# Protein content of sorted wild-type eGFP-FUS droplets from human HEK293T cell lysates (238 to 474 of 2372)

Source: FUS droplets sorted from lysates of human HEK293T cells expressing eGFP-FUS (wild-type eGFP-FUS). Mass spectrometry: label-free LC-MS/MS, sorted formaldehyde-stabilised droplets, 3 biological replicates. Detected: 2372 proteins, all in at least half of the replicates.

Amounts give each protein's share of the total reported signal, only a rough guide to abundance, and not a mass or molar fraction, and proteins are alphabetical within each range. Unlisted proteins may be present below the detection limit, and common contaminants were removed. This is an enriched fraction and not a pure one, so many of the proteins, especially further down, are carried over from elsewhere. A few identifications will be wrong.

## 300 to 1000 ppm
gene	accession	protein_name	known_location
ABCE1	P61221	ATP-binding cassette sub-family E member 1	cytoplasm and mitochondrion
ACACA	Q13085	Acetyl-CoA carboxylase 1	cytoplasm and cytosol
ACAT1	P24752	Acetyl-CoA acetyltransferase, mitochondrial	mitochondrion
AGL	P35573	Glycogen debranching enzyme	cytoplasm
AHCY	P23526	Adenosylhomocysteinase	cytoplasm and melanosome
AHSA1	O95433	Activator of 90 kDa heat shock protein ATPase homolog 1	cytoplasm and cytosol
AIFM1	O95831	Apoptosis-inducing factor 1, mitochondrial	mitochondrion and cytoplasm
AK2	P54819	Adenylate kinase 2, mitochondrial	mitochondrion
ANXA5	P08758	Annexin A5	
ASCC3	Q8N3C0	Activating signal cointegrator 1 complex subunit 3	nucleus and cytoplasm
ASNS	P08243	Asparagine synthetase [glutamine-hydrolyzing]	
ATIC	P31939	Bifunctional purine biosynthesis protein ATIC	cytoplasm and cytosol
ATP5F1C	P36542	ATP synthase F(1) complex subunit gamma, mitochondrial	mitochondrion
BAZ1B	Q9UIG0	Tyrosine-protein kinase BAZ1B	nucleus
BSG	P35613	Basigin	melanosome and cell membrane
CAP1	Q01518	Adenylyl cyclase-associated protein 1	cell membrane
CBS	P35520	Cystathionine beta-synthase	cytoplasm and nucleus
CDK1	P06493	Cyclin-dependent kinase 1	nucleus and cytoplasm
CFL1	P23528	Cofilin-1	nucleus and cytoplasm
CKAP4	Q07065	Cytoskeleton-associated protein 4	endoplasmic reticulum and cell membrane
CNOT1	A5YKK6	CCR4-NOT transcription complex subunit 1	cytoplasm and p-body
COPB1	P53618	Coatomer subunit beta	cytoplasm and Golgi
COPB2	P35606	Coatomer subunit beta'	cytoplasm and cytosol
COPG1	Q9Y678	Coatomer subunit gamma-1	cytoplasm and Golgi
CPSF7	Q8N684	Cleavage and polyadenylation specificity factor subunit 7	nucleus and cytoplasm
CTPS1	P17812	CTP synthase 1	cytoplasm and cytosol
CYB5R3	P00387	NADH-cytochrome b5 reductase 3	endoplasmic reticulum and mitochondrion
DARS1	P14868	Aspartate--tRNA ligase, cytoplasmic	cytoplasm and cytosol
DAZAP1	Q96EP5	DAZ-associated protein 1	cytoplasm and nucleus
DCTN1	Q14203	Dynactin subunit 1	cytoplasm and cytoskeleton
DDB1	Q16531	DNA damage-binding protein 1	cytoplasm and nucleus
DDOST	P39656	Dolichyl-diphosphooligosaccharide--protein glycosyltransferase 48 kDa subunit	endoplasmic reticulum
DNAJA1	P31689	DnaJ homolog subfamily A member 1	membrane and cytoplasm
DNM2	P50570	Dynamin-2	cytoplasm and cytoskeleton
DNMT1	P26358	DNA (cytosine-5)-methyltransferase 1	nucleus
EEF1D	P29692	Elongation factor 1-delta	nucleus
EIF2S3/EIF2S3B	P41091	Eukaryotic translation initiation factor 2 subunit 3	cytoplasm and cytosol
EIF3C/EIF3CL	Q99613	Eukaryotic translation initiation factor 3 subunit C	cytoplasm
EIF3E	P60228	Eukaryotic translation initiation factor 3 subunit E	cytoplasm and nucleus
EIF3F	O00303	Eukaryotic translation initiation factor 3 subunit F	cytoplasm
EIF3I	Q13347	Eukaryotic translation initiation factor 3 subunit I	cytoplasm
EIF3L	Q9Y262	Eukaryotic translation initiation factor 3 subunit L	cytoplasm
EIF3M	Q7L2H7	Eukaryotic translation initiation factor 3 subunit M	cytoplasm
EIF4A3	P38919	Eukaryotic initiation factor 4A-III	nucleus and cytoplasm
EIF5B	O60841	Eukaryotic translation initiation factor 5B	cytoplasm
ELAVL1	Q15717	ELAV-like protein 1	cytoplasm and nucleus
ELP1	O95163	Elongator complex protein 1	cytoplasm and nucleus
EMC1	Q8N766	ER membrane protein complex subunit 1	endoplasmic reticulum
EPPK1	P58107	Epiplakin	cytoplasm and cytoskeleton
FBL	P22087	rRNA 2'-O-methyltransferase fibrillarin	nucleus and nucleolus
FUBP1	Q96AE4	Far upstream element-binding protein 1	nucleus
GARS1	P41250	Glycine--tRNA ligase	cytoplasm and cell projection
GMPS	P49915	GMP synthase [glutamine-hydrolyzing]	cytoplasm and cytosol
GSTP1	P09211	Glutathione S-transferase P	cytoplasm and mitochondrion
GTF2I	P78347	General transcription factor II-I	cytoplasm and nucleus
H2AC20/H2AC18	Q16777	Histone H2A type 2-C	nucleus and chromosome
H2AC6/H2AC25/H2AC4	Q93077	Histone H2A type 1-C	nucleus and chromosome
H2BC13/H2BC14/H2BC15/…	Q99880	Histone H2B type 1-L	nucleus and chromosome
H4C1	P62805	Histone H4	nucleus and chromosome
HACD3	Q9P035	Very-long-chain (3R)-3-hydroxyacyl-CoA dehydratase 3	endoplasmic reticulum
HADHA	P40939	Trifunctional enzyme subunit alpha, mitochondrial	mitochondrion
HADHB	P55084	Trifunctional enzyme subunit beta, mitochondrial	mitochondrion and endoplasmic reticulum
HDLBP	Q00341	Vigilin	cytoplasm and nucleus
HK1	P19367	Hexokinase-1	mitochondrion and cytoplasm
HNRNPA0	Q13151	Heterogeneous nuclear ribonucleoprotein A0	nucleus
HNRNPAB	Q99729	Heterogeneous nuclear ribonucleoprotein A/B	nucleus and cytoplasm
HNRNPH2	P55795	Heterogeneous nuclear ribonucleoprotein H2	nucleus and nucleoplasm
HNRNPR	O43390	Heterogeneous nuclear ribonucleoprotein R	nucleus and microsome
HSD17B10	Q99714	3-hydroxyacyl-CoA dehydrogenase type-2	mitochondrion
HSD17B4	P51659	Peroxisomal multifunctional enzyme type 2	peroxisome
HSP90AB2P	Q58FF8	Putative heat shock protein HSP 90-beta 2	cytoplasm
HSPA6	P17066	Heat shock 70 kDa protein 6	
IARS2	Q9NSE4	Isoleucine--tRNA ligase, mitochondrial	mitochondrion
IGF2BP1	Q9NZI8	Insulin-like growth factor 2 mRNA-binding protein 1	nucleus and cytoplasm
IGF2R	P11717	Cation-independent mannose-6-phosphate receptor	Golgi and endosome membrane
IMMT	Q16891	MICOS complex subunit MIC60	mitochondrion
IPO9	Q96P70	Importin-9	cytoplasm and nucleus
KIF5B	P33176	Kinesin-1 heavy chain	cytoplasm and cytoskeleton
LARP1	Q6PKG0	La-related protein 1	cytoplasm and cytoplasmic granule
LONP1	P36776	Lon protease homolog, mitochondrial	mitochondrion
LRRC59	Q96AG4	Leucine-rich repeat-containing protein 59	microsome membrane and endoplasmic reticulum
LTA4H	P09960	Leukotriene A-4 hydrolase	cytoplasm
MCM2	P49736	DNA replication licensing factor MCM2	nucleus and chromosome
MCM4	P33991	DNA replication licensing factor MCM4	nucleus and chromosome
MCM5	P33992	DNA replication licensing factor MCM5	nucleus and chromosome
MCM6	Q14566	DNA replication licensing factor MCM6	nucleus and chromosome
MCM7	P33993	DNA replication licensing factor MCM7	nucleus and chromosome
MDH1	P40925	Malate dehydrogenase, cytoplasmic	cytoplasm and cytosol
MSH6	P52701	DNA mismatch repair protein Msh6	nucleus and chromosome
MTHFD1L	Q6UB35	Monofunctional C1-tetrahydrofolate synthase, mitochondrial	mitochondrion
MTREX	P42285	Exosome RNA helicase MTR4	nucleus and nucleoplasm
MYCBP2	O75592	E3 ubiquitin-protein ligase MYCBP2	nucleus and cell projection
NAA15	Q9BXJ9	N-alpha-acetyltransferase 15, NatA auxiliary subunit	cytoplasm and nucleus
NAP1L1	P55209	Nucleosome assembly protein 1-like 1	nucleus and melanosome
NCAPD2	Q15021	Condensin complex subunit 1	nucleus and cytoplasm
NCOA5	Q9HCD5	Nuclear receptor coactivator 5	nucleus
NME2	P22392	Nucleoside diphosphate kinase B	cytoplasm and cell projection
NOP58	Q9Y2X3	Nucleolar protein 58	nucleus and nucleolus
NPEPPS	P55786	Puromycin-sensitive aminopeptidase	cytoplasm and cytosol
NSUN2	Q08J23	RNA cytosine C(5)-methyltransferase NSUN2	nucleus and nucleolus
NUDC	Q9Y266	Nuclear migration protein nudC	cytoplasm and cytoskeleton
NUP155	O75694	Nuclear pore complex protein Nup155	nucleus and nuclear pore complex
NUP210	Q8TEM1	Nuclear pore membrane glycoprotein 210	nucleus and nuclear pore complex
OLA1	Q9NTK5	Obg-like ATPase 1	cytoplasm and nucleus
P4HB	P07237	Protein disulfide-isomerase	endoplasmic reticulum and melanosome
PCBP1	Q15365	Poly(rC)-binding protein 1	nucleus and cytoplasm
PCNA	P12004	Proliferating cell nuclear antigen	nucleus
PDIA3	P30101	Protein disulfide-isomerase A3	endoplasmic reticulum and melanosome
PFN1	P07737	Profilin-1	cytoplasm and cytoskeleton
PGD	P52209	6-phosphogluconate dehydrogenase, decarboxylating	cytoplasm
PGRMC1	O00264	Membrane-associated progesterone receptor component 1	microsome membrane and smooth endoplasmic reticulum membrane
POLR2A	P24928	DNA-directed RNA polymerase II subunit RPB1	nucleus and cytoplasm
PPA1	Q15181	Inorganic pyrophosphatase	cytoplasm
PPP1CA	P62136	Serine/threonine-protein phosphatase PP1-alpha catalytic subunit	cytoplasm and nucleus
PPP2R1A	P30153	Serine/threonine-protein phosphatase 2A 65 kDa regulatory subunit A alpha isoform	cytoplasm and nucleus
PRDX2	P32119	Peroxiredoxin-2	cytoplasm
PRDX3	P30048	Thioredoxin-dependent peroxide reductase, mitochondrial	mitochondrion and cytoplasm
PSAT1	Q9Y617	Phosphoserine aminotransferase	
PSMC1	P62191	26S proteasome regulatory subunit 4	cytoplasm and nucleus
PSMC2	P35998	26S proteasome regulatory subunit 7	cytoplasm
PSMC3	P17980	26S proteasome regulatory subunit 6A	cytoplasm and nucleus
PSMC4	P43686	26S proteasome regulatory subunit 6B	cytoplasm and nucleus
PSMC5	P62195	26S proteasome regulatory subunit 8	cytoplasm and nucleus
PSMC6	P62333	26S proteasome regulatory subunit 10B	cytoplasm and nucleus
PSMD11	O00231	26S proteasome non-ATPase regulatory subunit 11	nucleus and cytoplasm
PSMD12	O00232	26S proteasome non-ATPase regulatory subunit 12	
PSMD13	Q9UNM6	26S proteasome non-ATPase regulatory subunit 13	
PSMD3	O43242	26S proteasome non-ATPase regulatory subunit 3	
PSMD6	Q15008	26S proteasome non-ATPase regulatory subunit 6	
PSMD7	P51665	26S proteasome non-ATPase regulatory subunit 7	
PYGL	P06737	Glycogen phosphorylase, liver form	cytoplasm and cytosol
QARS1	P47897	Glutamine--tRNA ligase	cytoplasm and cytosol
RAB1B/RAB1C	Q9H0U4	Ras-related protein Rab-1B	cytoplasm and membrane
RANBP2	P49792	E3 SUMO-protein ligase RanBP2	nucleus and nuclear pore complex
RANGAP1	P46060	Ran GTPase-activating protein 1	cytoplasm and nucleus
RARS1	P54136	Arginine--tRNA ligase, cytoplasmic	cytoplasm and cytosol
RBBP7	Q16576	Histone-binding protein RBBP7	nucleus
RBM12B	Q8IXT5	RNA-binding protein 12B	
RBM28	Q9NW13	RNA-binding protein 28	nucleus and nucleolus
RBM6	P78332	RNA-binding protein 6	nucleus
RHOA	P61586	Transforming protein RhoA	cell membrane and cytoplasm
RPA1	P27694	Replication protein A 70 kDa DNA-binding subunit	nucleus and pml body
RPL10	P27635	Large ribosomal subunit protein uL16	cytoplasm
RPL11	P62913	Large ribosomal subunit protein uL5	nucleus and nucleolus
RPL12	P30050	Large ribosomal subunit protein uL11	cytoplasm
RPL13	P26373	Large ribosomal subunit protein eL13	cytoplasm
RPL14	P50914	Large ribosomal subunit protein eL14	cytoplasm
RPL17	P18621	Large ribosomal subunit protein uL22	cytoplasm
RPL18A	Q02543	Large ribosomal subunit protein eL20	cytoplasm
RPL21	P46778	Large ribosomal subunit protein eL21	cytoplasm and cytosol
RPL23	P62829	Large ribosomal subunit protein uL14	cytoplasm
RPL23A	P62750	Large ribosomal subunit protein uL23	cytoplasm and nucleus
RPL24	P83731	Large ribosomal subunit protein eL24	cytoplasm
RPL27	P61353	Large ribosomal subunit protein eL27	cytoplasm and cytosol
RPL27A	P46776	Large ribosomal subunit protein uL15	cytoplasm
RPL31	P62899	Large ribosomal subunit protein eL31	cytoplasm
RPL5	P46777	Large ribosomal subunit protein uL18	cytoplasm and nucleus
RPL9	P32969	Large ribosomal subunit protein uL6	cytoplasm
RPLP1	P05386	Large ribosomal subunit protein P1	
RPS10	P46783	Small ribosomal subunit protein eS10	cytoplasm and nucleus
RPS15	P62841	Small ribosomal subunit protein uS19	cytoplasm
RPS15A	P62244	Small ribosomal subunit protein uS8	cytoplasm and nucleus
RPS17	P08708	Small ribosomal subunit protein eS17	cytoplasm and nucleus
RPS18	P62269	Small ribosomal subunit protein uS13	cytoplasm
RPS19	P39019	Small ribosomal subunit protein eS19	cytoplasm and nucleus
RPS2	P15880	Small ribosomal subunit protein uS5	cytoplasm and nucleus
RPS20	P60866	Small ribosomal subunit protein uS10	cytoplasm
RPS25	P62851	Small ribosomal subunit protein eS25	cytoplasm
RPS5	P46782	Small ribosomal subunit protein uS7	cytoplasm and nucleus
RPS6	P62753	Small ribosomal subunit protein eS6	cytoplasm and nucleus
RPS9	P46781	Small ribosomal subunit protein uS4	cytoplasm and nucleus
RRM1	P23921	Ribonucleoside-diphosphate reductase large subunit	cytoplasm
RTCB	Q9Y3I0	RNA-splicing ligase RtcB homolog	nucleus and cytoplasm
RUVBL2	Q9Y230	RuvB-like 2	nucleus and nucleoplasm
SERPINH1	P50454	Serpin H1	endoplasmic reticulum
SF3A1	Q15459	Splicing factor 3A subunit 1	nucleus
SF3B2	Q13435	Splicing factor 3B subunit 2	nucleus
SFXN1	Q9H9B4	Sideroflexin-1	mitochondrion
SHMT2	P34897	Serine hydroxymethyltransferase, mitochondrial	mitochondrion and cytoplasm
SLC16A1	P53985	Monocarboxylate transporter 1	cell membrane and basolateral cell membrane
SLC25A6	P12236	ADP/ATP translocase 3	mitochondrion and membrane
SLC3A2	P08195	Amino acid transporter heavy chain SLC3A2	apical cell membrane and cell membrane
SMARCA4	P51532	SWI/SNF-related matrix-associated actin-dependent regulator of chromatin subfamily A member 4	nucleus
SMARCA5	O60264	SWI/SNF-related matrix-associated actin-dependent regulator of chromatin subfamily A member 5	nucleus and chromosome
SMARCC1	Q92922	SWI/SNF complex subunit SMARCC1	nucleus and cytoplasm
SMC1A	Q14683	Structural maintenance of chromosomes protein 1A	nucleus and chromosome
SMC2	O95347	Structural maintenance of chromosomes protein 2	nucleus and cytoplasm
SMC3	Q9UQE7	Structural maintenance of chromosomes protein 3	nucleus and chromosome
SRP68	Q9UHB9	Signal recognition particle subunit SRP68	cytoplasm and nucleus
SRRT	Q9BXP5	Serrate RNA effector molecule homolog	nucleus and nucleoplasm
SRSF3	P84103	Serine/arginine-rich splicing factor 3	nucleus and cytoplasm
SSB	P05455	Lupus La protein	nucleus
STARD9	Q9P2P6	StAR-related lipid transfer protein 9	cytoplasm and cytoskeleton
SUPT16H	Q9Y5B9	FACT complex subunit SPT16	nucleus and chromosome
TARDBP	Q13148	TAR DNA-binding protein 43	nucleus and cytoplasm
TARS1	P26639	Threonine--tRNA ligase 1, cytoplasmic	cytoplasm
TRIM4	Q9C037	E3 ubiquitin-protein ligase TRIM4	cytoplasm
U2AF1	Q01081	Splicing factor U2AF 35 kDa subunit	nucleus
U2SURP	O15042	U2 snRNP-associated SURP motif-containing protein	nucleus
UBR4	Q5T4S7	E3 ubiquitin-protein ligase UBR4	cytoplasm and cytoskeleton
UGGT1	Q9NYU2	UDP-glucose:glycoprotein glucosyltransferase 1	endoplasmic reticulum
UQCRC1	P31930	Cytochrome b-c1 complex subunit 1, mitochondrial	mitochondrion
UQCRC2	P22695	Cytochrome b-c1 complex subunit 2, mitochondrial	mitochondrion
URB1	O60287	Nucleolar pre-ribosomal-associated protein 1	nucleus and nucleolus
USO1	O60763	General vesicular transport factor p115	cytoplasm and cytosol
USP5	P45974	Ubiquitin carboxyl-terminal hydrolase 5	cytoplasm and stress granule
XPOT	O43592	Exportin-T	nucleus and cytoplasm
XRN2	Q9H0D6	5'-3' exoribonuclease 2	nucleus and nucleolus
YBX1	P67809	Y-box-binding protein 1	cytoplasm and nucleus
YWHAQ	P27348	14-3-3 protein theta	cytoplasm

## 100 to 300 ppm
gene_name	accession	description	known_location
AKR1B1	P15121	Aldo-keto reductase family 1 member B1	cytoplasm
AMOT	Q4VCS5	Angiomotin	cell junction and tight junction
AP2B1	P63010	AP-2 complex subunit beta	cell membrane and membrane
CHERP	Q8IWX8	Calcium homeostasis endoplasmic reticulum protein	cytoplasm and perinuclear region
CHORDC1	Q9UHD1	Cysteine and histidine-rich domain-containing protein 1	
DIAPH1	O60610	Protein diaphanous homolog 1	cell membrane and cell projection
G3BP1	Q13283	Ras GTPase-activating protein-binding protein 1	cytoplasm and cytosol
GBF1	Q92538	Golgi-specific brefeldin A-resistance guanine nucleotide exchange factor 1	Golgi and endoplasmic reticulum
GLUD1/GLUD2	P00367	Glutamate dehydrogenase 1, mitochondrial	mitochondrion and endoplasmic reticulum
GSPT1	P15170	Eukaryotic peptide chain release factor GTP-binding subunit ERF3A	
NOMO2/NOMO3	Q5JPE7	BOS complex subunit NOMO2	endoplasmic reticulum
PRMT5	O14744	Protein arginine N-methyltransferase 5	cytoplasm and nucleus
RNH1	P13489	Ribonuclease inhibitor	cytoplasm and nucleus
RPL18	Q07020	Large ribosomal subunit protein eL18	cytoplasm and cytosol
SARS1	P49591	Serine--tRNA ligase, cytoplasmic	cytoplasm and nucleus
SEC24C	P53992	Protein transport protein Sec24C	cytoplasmic vesicle and copii-coated vesicle membrane
SNRNP70	P08621	U1 small nuclear ribonucleoprotein 70 kDa	nucleus and nucleoplasm
SNRPA	P09012	U1 small nuclear ribonucleoprotein A	nucleus
ST13/ST13P5	P50502	Hsc70-interacting protein	cytoplasm
STOML2	Q9UJZ1	Stomatin-like protein 2, mitochondrial	cell membrane and mitochondrion
STRAP	Q9Y3F4	Serine-threonine kinase receptor-associated protein	cytoplasm and nucleus
STT3A	P46977	Dolichyl-diphosphooligosaccharide--protein glycosyltransferase subunit STT3A	endoplasmic reticulum
USP7	Q93009	Ubiquitin carboxyl-terminal hydrolase 7	nucleus and cytoplasm
VPS35	Q96QK1	Vacuolar protein sorting-associated protein 35	cytoplasm and membrane
XPO7	Q9UIA9	Exportin-7	cytoplasm and nucleus
YWHAB	P31946	14-3-3 protein beta/alpha	cytoplasm and melanosome
ZNHIT2	Q9UHR6	Zinc finger HIT domain-containing protein 2	